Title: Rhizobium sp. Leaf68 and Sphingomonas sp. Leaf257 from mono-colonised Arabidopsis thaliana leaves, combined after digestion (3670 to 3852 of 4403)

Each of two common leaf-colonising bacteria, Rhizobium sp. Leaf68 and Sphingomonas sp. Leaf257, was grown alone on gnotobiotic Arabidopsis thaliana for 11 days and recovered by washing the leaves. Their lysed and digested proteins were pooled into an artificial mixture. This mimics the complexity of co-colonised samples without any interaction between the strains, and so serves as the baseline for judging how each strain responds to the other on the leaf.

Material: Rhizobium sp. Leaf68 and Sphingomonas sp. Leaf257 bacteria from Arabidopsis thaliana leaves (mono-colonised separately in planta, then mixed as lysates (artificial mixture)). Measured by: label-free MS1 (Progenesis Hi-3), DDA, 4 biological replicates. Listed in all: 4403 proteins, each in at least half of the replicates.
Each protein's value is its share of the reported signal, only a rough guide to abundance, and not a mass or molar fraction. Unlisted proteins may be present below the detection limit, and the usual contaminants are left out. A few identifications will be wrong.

rank,gene_or_accession,description,matched_species,amount (ppm),detected_in
3670,1736231.3.peg.2049,Phenazine biosynthesis protein PhzF like,Rhizobium sp. Leaf68,4.7,4/4
3671,1736231.3.peg.3231,Alpha-D-ribose 1-methylphosphonate 5-triphosphate synthase subunit PhnL (EC 2.7.8.37),Rhizobium sp. Leaf68,4.7,4/4
3672,1736231.3.peg.2525,"Transcriptional regulator, GntR family",Rhizobium sp. Leaf68,4.7,4/4
3673,1736309.3.peg.628,hypothetical protein,Sphingomonas sp. Leaf257,4.7,4/4
3674,1736309.3.peg.1302,hypothetical protein,Sphingomonas sp. Leaf257,4.7,4/4
3675,1736231.3.peg.3490,"ABC transporter, ATP-binding protein (cluster 5, nickel/peptides/opines) / ABC transporter, ATP-binding protein (cluster 5, nickel/peptides/opines)",Rhizobium sp. Leaf68,4.7,4/4
3676,1736231.3.peg.2308,hypothetical protein,Rhizobium sp. Leaf68,4.7,4/4
3677,1736309.3.peg.2603,hypothetical protein,Sphingomonas sp. Leaf257,4.7,4/4
3678,1736231.3.peg.1116,hypothetical protein,Rhizobium sp. Leaf68,4.6,4/4
3679,1736231.3.peg.3439,"Transcriptional repressor with succinate semialdehyde inducer, IclR family",Rhizobium sp. Leaf68,4.6,4/4
3680,1736231.3.peg.884,Homoserine kinase (EC 2.7.1.39),Rhizobium sp. Leaf68,4.6,4/4
3681,1736309.3.peg.1947,Isovaleryl-CoA dehydrogenase (EC 1.3.8.4),Sphingomonas sp. Leaf257,4.6,4/4
3682,1736231.3.peg.344,"L-amino acid ABC transporter (Glu/Asp/His/...), permease protein 1 AapQ",Rhizobium sp. Leaf68,4.6,4/4
3683,1736231.3.peg.4107,Maltose/maltodextrin transport ATP-binding protein MalK (EC 3.6.3.19),Rhizobium sp. Leaf68,4.6,4/4
3684,1736231.3.peg.3298,"Death on curing protein, Doc toxin",Rhizobium sp. Leaf68,4.6,4/4
3685,1736231.3.peg.1804,hypothetical protein,Rhizobium sp. Leaf68,4.6,4/4
3686,1736231.3.peg.3022,hypothetical protein,Rhizobium sp. Leaf68,4.6,4/4
3687,1736231.3.peg.3882,L-fuco-beta-pyranose dehydrogenase (EC 1.1.1.122),Rhizobium sp. Leaf68,4.6,4/4
3688,1736231.3.peg.1765,NADPH-dependent 7-cyano-7-deazaguanine reductase (EC 1.7.1.13),Rhizobium sp. Leaf68,4.6,4/4
3689,1736231.3.peg.649,hypothetical protein,Rhizobium sp. Leaf68,4.6,4/4
3690,1736309.3.peg.1765,Alanylphosphatidylglycerol synthase (EC 2.3.2.11),Sphingomonas sp. Leaf257,4.6,4/4
3691,1736231.3.peg.3536,"ABC transporter, substrate-binding protein (cluster 1, maltose/g3p/polyamine/iron)",Rhizobium sp. Leaf68,4.6,4/4
3692,1736309.3.peg.2811,Protein tyrosine phosphatase,Sphingomonas sp. Leaf257,4.6,4/4
3693,1736231.3.peg.1789,CCA tRNA nucleotidyltransferase (EC 2.7.7.72),Rhizobium sp. Leaf68,4.6,4/4
3694,1736231.3.peg.2423,"Inner membrane protein, KefB/KefC family",Rhizobium sp. Leaf68,4.5,4/4
3695,1736231.3.peg.1265,"Transcriptional regulator, AraC family",Rhizobium sp. Leaf68,4.5,4/4
3696,1736309.3.peg.1445,Precorrin-8X methylmutase (EC 5.4.99.61),Sphingomonas sp. Leaf257,4.5,4/4
3697,1736309.3.peg.1662,Ferredoxin reductase,Sphingomonas sp. Leaf257,4.5,4/4
3698,1736309.3.peg.2810,hypothetical protein,Sphingomonas sp. Leaf257,4.5,4/4
3699,1736231.3.peg.4218,L-asparaginase (EC 3.5.1.1),Rhizobium sp. Leaf68,4.5,4/4
3700,1736231.3.peg.2991,hypothetical protein,Rhizobium sp. Leaf68,4.5,4/4
3701,1736231.3.peg.3446,5'-methylthioadenosine nucleosidase (EC 3.2.2.16) @ S-adenosylhomocysteine nucleosidase (EC 3.2.2.9),Rhizobium sp. Leaf68,4.5,4/4
3702,1736231.3.peg.239,"Mg/Co/Ni transporter MgtE, CBS domain-containing",Rhizobium sp. Leaf68,4.5,4/4
3703,1736231.3.peg.3895,16S rRNA (guanine(527)-N(7))-methyltransferase (EC 2.1.1.170),Rhizobium sp. Leaf68,4.5,4/4
3704,1736309.3.peg.3926,Shikimate 5-dehydrogenase I alpha (EC 1.1.1.25),Sphingomonas sp. Leaf257,4.5,4/4
3705,1736231.3.peg.2519,hypothetical protein,Rhizobium sp. Leaf68,4.5,4/4
3706,1736309.3.peg.3819,Uncharacterized UPF0118 membrane protein,Sphingomonas sp. Leaf257,4.4,4/4
3707,1736309.3.peg.3199,Hydroxyacylglutathione hydrolase (EC 3.1.2.6),Sphingomonas sp. Leaf257,4.4,4/4
3708,1736309.3.peg.659,"Phage head, terminase DNA packaging protein A",Sphingomonas sp. Leaf257,4.4,4/4
3709,1736309.3.peg.1022,Multimodular transpeptidase-transglycosylase (EC 2.4.1.129) (EC 3.4.-.-),Sphingomonas sp. Leaf257,4.4,4/4
3710,1736231.3.peg.11,Amidohydrolase family protein,Rhizobium sp. Leaf68,4.4,3/4
3711,1736231.3.peg.1088,Septum formation protein Maf,Rhizobium sp. Leaf68,4.4,4/4
3712,1736309.3.peg.3898,DNA polymerase III delta subunit (EC 2.7.7.7),Sphingomonas sp. Leaf257,4.3,4/4
3713,1736231.3.peg.1526,Holliday junction ATP-dependent DNA helicase RuvA (EC 3.6.4.12),Rhizobium sp. Leaf68,4.3,4/4
3714,1736309.3.peg.3852,Membrane protein,Sphingomonas sp. Leaf257,4.3,4/4
3715,1736231.3.peg.2267,Omega-amino acid--pyruvate aminotransferase (EC 2.6.1.18),Rhizobium sp. Leaf68,4.3,4/4
3716,1736231.3.peg.4029,"Glycerol-3-phosphate ABC transporter, ATP-binding protein UgpC (TC 3.A.1.1.3)",Rhizobium sp. Leaf68,4.3,4/4
3717,1736231.3.peg.1017,"Transcriptional regulator YeiE, LysR family",Rhizobium sp. Leaf68,4.3,4/4
3718,1736231.3.peg.52,hypothetical protein,Rhizobium sp. Leaf68,4.3,4/4
3719,1736309.3.peg.2437,Cytochrome O ubiquinol oxidase subunit III (EC 1.10.3.-),Sphingomonas sp. Leaf257,4.3,3/4
3720,1736231.3.peg.3593,"ABC transporter, substrate-binding protein (cluster 4, leucine/isoleucine/valine/benzoate)",Rhizobium sp. Leaf68,4.3,4/4
3721,1736231.3.peg.1645,"RND efflux system, inner membrane transporter",Rhizobium sp. Leaf68,4.2,4/4
3722,1736231.3.peg.2614,hypothetical protein,Rhizobium sp. Leaf68,4.2,4/4
3723,1736231.3.peg.3900,Uroporphyrinogen III decarboxylase (EC 4.1.1.37),Rhizobium sp. Leaf68,4.2,4/4
3724,1736231.3.peg.3011,Decarboxylase family protein,Rhizobium sp. Leaf68,4.2,4/4
3725,1736231.3.peg.3422,"Transcriptional regulator, GntR family",Rhizobium sp. Leaf68,4.2,4/4
3726,1736231.3.peg.4381,"Cell-division-associated, ABC-transporter-like signaling protein FtsE",Rhizobium sp. Leaf68,4.2,4/4
3727,1736231.3.peg.2366,Gamma-glutamyltranspeptidase (EC 2.3.2.2) @ Glutathione hydrolase (EC 3.4.19.13),Rhizobium sp. Leaf68,4.2,4/4
3728,1736309.3.peg.3418,Na+/H+-dicarboxylate symporters,Sphingomonas sp. Leaf257,4.2,4/4
3729,1736309.3.peg.1124,Glycogen debranching enzyme,Sphingomonas sp. Leaf257,4.2,4/4
3730,1736309.3.peg.3489,hypothetical protein,Sphingomonas sp. Leaf257,4.2,4/4
3731,1736231.3.peg.2731,hypothetical protein,Rhizobium sp. Leaf68,4.2,4/4
3732,1736231.3.peg.857,Chromosome partition protein smc,Rhizobium sp. Leaf68,4.2,4/4
3733,1736309.3.peg.4075,hypothetical protein,Sphingomonas sp. Leaf257,4.2,4/4
3734,1736309.3.peg.3817,hypothetical protein,Sphingomonas sp. Leaf257,4.2,4/4
3735,1736309.3.peg.3276,Acid-resistant locus arl7,Sphingomonas sp. Leaf257,4.1,4/4
3736,1736309.3.peg.2578,hypothetical protein,Sphingomonas sp. Leaf257,4.1,4/4
3737,1736309.3.peg.2017,hypothetical protein,Sphingomonas sp. Leaf257,4.1,4/4
3738,1736309.3.peg.1242,hypothetical protein,Sphingomonas sp. Leaf257,4.1,4/4
3739,1736309.3.peg.664,hypothetical protein,Sphingomonas sp. Leaf257,4.1,4/4
3740,1736231.3.peg.2399,Cysteine desulfurase (EC 2.8.1.7),Rhizobium sp. Leaf68,4.1,4/4
3741,1736231.3.peg.2586,"Dipeptide ABC transporter, ATP-binding protein DppD (TC 3.A.1.5.2)",Rhizobium sp. Leaf68,4.1,4/4
3742,1736309.3.peg.750,Excinuclease ABC subunit C,Sphingomonas sp. Leaf257,4.1,4/4
3743,1736231.3.peg.1277,hypothetical protein,Rhizobium sp. Leaf68,4.1,4/4
3744,1736231.3.peg.1434,"N-acetyl-D-glucosamine ABC transporter, substrate-binding protein",Rhizobium sp. Leaf68,4.1,4/4
3745,1736309.3.peg.1517,Methylmalonyl-CoA epimerase (EC 5.1.99.1) @ Ethylmalonyl-CoA epimerase,Sphingomonas sp. Leaf257,4.1,4/4
3746,1736309.3.peg.1518,Enoyl-CoA hydratase (EC 4.2.1.17),Sphingomonas sp. Leaf257,4,4/4
3747,1736231.3.peg.3039,Glyoxalase family protein,Rhizobium sp. Leaf68,4,4/4
3748,1736309.3.peg.3897,"Uncharacterized domain, not in CDD / GTP cyclohydrolase II (EC 3.5.4.25)",Sphingomonas sp. Leaf257,4,4/4
3749,1736231.3.peg.325,Dihydropteroate synthase (EC 2.5.1.15),Rhizobium sp. Leaf68,4,4/4
3750,1736231.3.peg.2930,hypothetical protein,Rhizobium sp. Leaf68,4,4/4
3751,1736309.3.peg.3754,TonB-dependent receptor,Sphingomonas sp. Leaf257,4,4/4
3752,1736231.3.peg.3327,Ku domain protein,Rhizobium sp. Leaf68,4,4/4
3753,1736231.3.peg.277,Polyhydroxyalkanoic acid synthase,Rhizobium sp. Leaf68,4,4/4
3754,1736231.3.peg.3340,Rrf2 family transcriptional regulator,Rhizobium sp. Leaf68,4,4/4
3755,1736231.3.peg.2040,"Transcriptional regulator, AraC family",Rhizobium sp. Leaf68,4,4/4
3756,1736231.3.peg.3726,"ABC transporter, ATP-binding protein PA3838",Rhizobium sp. Leaf68,4,4/4
3757,1736309.3.peg.1609,hypothetical protein,Sphingomonas sp. Leaf257,4,4/4
3758,1736309.3.peg.3716,Two-component system sensor histidine kinase,Sphingomonas sp. Leaf257,3.9,4/4
3759,1736309.3.peg.1089,Nicotinamidase (EC 3.5.1.19),Sphingomonas sp. Leaf257,3.9,4/4
3760,1736309.3.peg.2517,UDP-glucuronate 5'-epimerase (EC 5.1.3.12),Sphingomonas sp. Leaf257,3.9,4/4
3761,1736231.3.peg.2479,hypothetical protein,Rhizobium sp. Leaf68,3.9,4/4
3762,1736231.3.peg.1619,Two-component system sensor histidine kinase/response regulator hybrid,Rhizobium sp. Leaf68,3.9,3/4
3763,1736309.3.peg.4213,hypothetical protein,Sphingomonas sp. Leaf257,3.9,4/4
3764,1736231.3.peg.1104,Flagellar hook protein FlgE,Rhizobium sp. Leaf68,3.9,4/4
3765,1736309.3.peg.4283,hypothetical protein,Sphingomonas sp. Leaf257,3.9,4/4
3766,1736309.3.peg.1841,Glutamine synthetase adenylyl-L-tyrosine phosphorylase (EC 2.7.7.89) / Glutamate-ammonia-ligase adenylyltransferase (EC 2.7.7.42),Sphingomonas sp. Leaf257,3.9,4/4
3767,1736231.3.peg.1024,"Glycolate dehydrogenase (EC 1.1.99.14), subunit GlcD",Rhizobium sp. Leaf68,3.8,4/4
3768,1736231.3.peg.490,hypothetical protein,Rhizobium sp. Leaf68,3.8,4/4
3769,1736309.3.peg.1782,Cytochrome c oxidase polypeptide I (EC 1.9.3.1) / Cytochrome c oxidase polypeptide III (EC 1.9.3.1),Sphingomonas sp. Leaf257,3.8,4/4
3770,1736231.3.peg.2700,Acyl-CoA synthetases (AMP-forming)/AMP-acid ligases,Rhizobium sp. Leaf68,3.8,4/4
3771,1736231.3.peg.780,hypothetical protein,Rhizobium sp. Leaf68,3.8,4/4
3772,1736231.3.peg.2429,Molybdenum cofactor guanylyltransferase (EC 2.7.7.77),Rhizobium sp. Leaf68,3.8,4/4
3773,1736309.3.peg.2712,Ferrichrome-iron receptor,Sphingomonas sp. Leaf257,3.8,4/4
3774,1736231.3.peg.2573,Putative glycosyltransferase,Rhizobium sp. Leaf68,3.8,4/4
3775,1736231.3.peg.4421,Phosphoribosylglycinamide formyltransferase (EC 2.1.2.2),Rhizobium sp. Leaf68,3.8,4/4
3776,1736231.3.peg.2391,Transcription elongation factor GreB,Rhizobium sp. Leaf68,3.8,4/4
3777,1736231.3.peg.4293,hypothetical protein,Rhizobium sp. Leaf68,3.8,4/4
3778,1736231.3.peg.4145,hypothetical protein,Rhizobium sp. Leaf68,3.8,4/4
3779,1736231.3.peg.1110,Flagellar motor rotation protein MotB,Rhizobium sp. Leaf68,3.7,4/4
3780,1736309.3.peg.492,hypothetical protein,Sphingomonas sp. Leaf257,3.7,4/4
3781,1736309.3.peg.3112,hypothetical protein,Sphingomonas sp. Leaf257,3.7,4/4
3782,1736231.3.peg.1160,"Cobalt ABC transporter, ATP-binding protein CbtL",Rhizobium sp. Leaf68,3.7,4/4
3783,1736231.3.peg.717,"Transcriptional regulator, AsnC family",Rhizobium sp. Leaf68,3.7,4/4
3784,1736231.3.peg.1438,alpha-L-arabinofuranosidase (EC 3.2.1.55),Rhizobium sp. Leaf68,3.7,4/4
3785,1736231.3.peg.4373,FIG003437: hypothetical with DnaJ-like domain,Rhizobium sp. Leaf68,3.7,4/4
3786,1736231.3.peg.3658,hypothetical protein,Rhizobium sp. Leaf68,3.7,4/4
3787,1736309.3.peg.273,hypothetical protein,Sphingomonas sp. Leaf257,3.7,4/4
3788,1736309.3.peg.1391,hypothetical protein,Sphingomonas sp. Leaf257,3.7,4/4
3789,1736231.3.peg.469,hypothetical protein,Rhizobium sp. Leaf68,3.7,4/4
3790,1736231.3.peg.3620,Translation elongation factor P Lys34--(R)-beta-lysine ligase,Rhizobium sp. Leaf68,3.7,4/4
3791,1736231.3.peg.3677,Methyl-accepting chemotaxis sensor/transducer protein,Rhizobium sp. Leaf68,3.6,4/4
3792,1736231.3.peg.2683,"Transcriptional regulator, LysR family",Rhizobium sp. Leaf68,3.6,4/4
3793,1736231.3.peg.4435,Molybdopterin synthase catalytic subunit MoaE (EC 2.8.1.12),Rhizobium sp. Leaf68,3.6,4/4
3794,1736231.3.peg.4067,Tyrosine-protein kinase (EC 2.7.10.2),Rhizobium sp. Leaf68,3.6,4/4
3795,1736231.3.peg.297,PQQ repeat-containing protein,Rhizobium sp. Leaf68,3.6,4/4
3796,1736231.3.peg.3350,hypothetical protein,Rhizobium sp. Leaf68,3.6,4/4
3797,1736231.3.peg.189,"Efflux ABC transporter, permease/ATP-binding protein YwjA",Rhizobium sp. Leaf68,3.6,4/4
3798,1736231.3.peg.2808,"L,D-transpeptidase",Rhizobium sp. Leaf68,3.6,4/4
3799,1736309.3.peg.1435,"Cob(I)alamin adenosyltransferase (EC 2.5.1.17) @ Cob(I)alamin adenosyltransferase (EC 2.5.1.17), clustered with cobalamin synthesis",Sphingomonas sp. Leaf257,3.5,4/4
3800,1736231.3.peg.3641,hypothetical protein,Rhizobium sp. Leaf68,3.5,4/4
3801,1736231.3.peg.1859,hypothetical protein,Rhizobium sp. Leaf68,3.5,4/4
3802,1736309.3.peg.147,Iron-sulfur cluster assembly iron binding protein SufA,Sphingomonas sp. Leaf257,3.5,4/4
3803,1736309.3.peg.305,hypothetical protein,Sphingomonas sp. Leaf257,3.5,4/4
3804,1736231.3.peg.3344,Cellulose synthase catalytic subunit,Rhizobium sp. Leaf68,3.5,4/4
3805,1736231.3.peg.2303,"2,4-dienoyl-CoA reductase",Rhizobium sp. Leaf68,3.5,4/4
3806,1736231.3.peg.2587,"Dipeptide ABC transporter, ATP-binding protein DppF (TC 3.A.1.5.2)",Rhizobium sp. Leaf68,3.5,4/4
3807,1736231.3.peg.2714,Membrane fusion component of MSF-type tripartite multidrug efflux system,Rhizobium sp. Leaf68,3.5,4/4
3808,1736309.3.peg.2830,"Uracil-DNA glycosylase, family 1 (EC 3.2.2.27)",Sphingomonas sp. Leaf257,3.5,4/4
3809,1736231.3.peg.4536,ApaG protein,Rhizobium sp. Leaf68,3.5,4/4
3810,1736231.3.peg.1131,Mobile element protein,Rhizobium sp. Leaf68,3.5,4/4
3811,1736231.3.peg.3981,Alkanesulfonate ABC transporter ATP-binding protein SsuB,Rhizobium sp. Leaf68,3.5,4/4
3812,1736231.3.peg.3632,DNA-binding domain of ModE,Rhizobium sp. Leaf68,3.5,4/4
3813,1736309.3.peg.3285,hypothetical protein,Sphingomonas sp. Leaf257,3.4,4/4
3814,1736231.3.peg.2832,Dehydrogenase,Rhizobium sp. Leaf68,3.4,4/4
3815,1736309.3.peg.3072,hypothetical protein,Sphingomonas sp. Leaf257,3.4,4/4
3816,1736231.3.peg.203,Patatin-like phospholipase domain protein,Rhizobium sp. Leaf68,3.4,4/4
3817,1736231.3.peg.1490,N5-carboxyaminoimidazole ribonucleotide mutase (EC 5.4.99.18),Rhizobium sp. Leaf68,3.4,4/4
3818,1736309.3.peg.478,hypothetical protein,Sphingomonas sp. Leaf257,3.4,4/4
3819,1736231.3.peg.2286,"Conservative hypothetical protein probably involved in hydantoin, pyrimidine utilization",Rhizobium sp. Leaf68,3.4,4/4
3820,1736231.3.peg.1529,Holliday junction ATP-dependent DNA helicase RuvB (EC 3.6.4.12),Rhizobium sp. Leaf68,3.4,4/4
3821,1736231.3.peg.4292,Acetyltransferase,Rhizobium sp. Leaf68,3.4,4/4
3822,1736309.3.peg.1287,Molybdenum ABC transporter ATP-binding protein ModC,Sphingomonas sp. Leaf257,3.4,4/4
3823,1736231.3.peg.4497,"ABC transporter, substrate-binding protein (cluster 10, nitrate/sulfonate/bicarbonate)",Rhizobium sp. Leaf68,3.4,4/4
3824,1736309.3.peg.4094,Single-stranded-DNA-specific exonuclease RecJ,Sphingomonas sp. Leaf257,3.4,4/4
3825,1736309.3.peg.357,Rossmann fold nucleotide-binding protein Smf possibly involved in DNA uptake,Sphingomonas sp. Leaf257,3.3,4/4
3826,1736309.3.peg.1402,hypothetical protein,Sphingomonas sp. Leaf257,3.3,4/4
3827,1736309.3.peg.1728,Monofunctional biosynthetic peptidoglycan transglycosylase,Sphingomonas sp. Leaf257,3.3,4/4
3828,1736309.3.peg.1007,Undecaprenyl-diphosphatase (EC 3.6.1.27),Sphingomonas sp. Leaf257,3.3,4/4
3829,1736309.3.peg.3387,TonB-dependent receptor,Sphingomonas sp. Leaf257,3.3,4/4
3830,1736309.3.peg.3341,"Uncharacterized amino acid permease, GabP family",Sphingomonas sp. Leaf257,3.3,4/4
3831,1736231.3.peg.254,hypothetical protein,Rhizobium sp. Leaf68,3.3,4/4
3832,1736309.3.peg.2451,hypothetical protein,Sphingomonas sp. Leaf257,3.3,4/4
3833,1736231.3.peg.2539,N-acetylglucosamine-6-phosphate deacetylase (EC 3.5.1.25),Rhizobium sp. Leaf68,3.3,4/4
3834,1736231.3.peg.2174,FIG110192: hypothetical protein,Rhizobium sp. Leaf68,3.2,4/4
3835,1736231.3.peg.4379,YdcF-like protein,Rhizobium sp. Leaf68,3.2,4/4
3836,1736231.3.peg.599,hypothetical protein,Rhizobium sp. Leaf68,3.2,4/4
3837,1736231.3.peg.1070,Flagellar basal-body rod protein FlgC,Rhizobium sp. Leaf68,3.2,4/4
3838,1736309.3.peg.1494,putative transcriptional regulator protein,Sphingomonas sp. Leaf257,3.2,4/4
3839,1736231.3.peg.4078,SAM-dependent methyltransferase,Rhizobium sp. Leaf68,3.2,4/4
3840,1736309.3.peg.2467,Phosphoglycolate phosphatase (EC 3.1.3.18),Sphingomonas sp. Leaf257,3.2,4/4
3841,1736309.3.peg.1151,Methylmalonyl-CoA mutase (EC 5.4.99.2) / B12 binding domain of Methylmalonyl-CoA mutase (EC 5.4.99.2),Sphingomonas sp. Leaf257,3.2,4/4
3842,1736231.3.peg.3286,"Transporter, LysE family",Rhizobium sp. Leaf68,3.2,4/4
3843,1736231.3.peg.3880,"Oxidoreductase, zinc-binding dehydrogenase family (EC 1.1.1.-)",Rhizobium sp. Leaf68,3.2,4/4
3844,1736309.3.peg.3346,Putative glycosyl hydrolase of unknown function (DUF1680),Sphingomonas sp. Leaf257,3.2,4/4
3845,1736231.3.peg.1258,"Transcriptional regulator, AcrR family",Rhizobium sp. Leaf68,3.2,4/4
3846,1736231.3.peg.4044,"Transcriptional regulator, Xre family",Rhizobium sp. Leaf68,3.2,4/4
3847,1736231.3.peg.2009,ClpXP protease specificity-enhancing factor SspBalpha,Rhizobium sp. Leaf68,3.1,4/4
3848,1736231.3.peg.2485,Glycerol-3-phosphate regulon repressor GlpR,Rhizobium sp. Leaf68,3.1,4/4
3849,1736231.3.peg.4116,hypothetical protein,Rhizobium sp. Leaf68,3.1,4/4
3850,1736231.3.peg.773,"Transcriptional regulator, MerR family",Rhizobium sp. Leaf68,3.1,4/4
3851,1736231.3.peg.2844,"Periplasmic aromatic aldehyde oxidoreductase, iron-sulfur subunit YagT",Rhizobium sp. Leaf68,3.1,4/4
3852,1736231.3.peg.365,3-dehydroquinate dehydratase II (EC 4.2.1.10),Rhizobium sp. Leaf68,3.1,4/4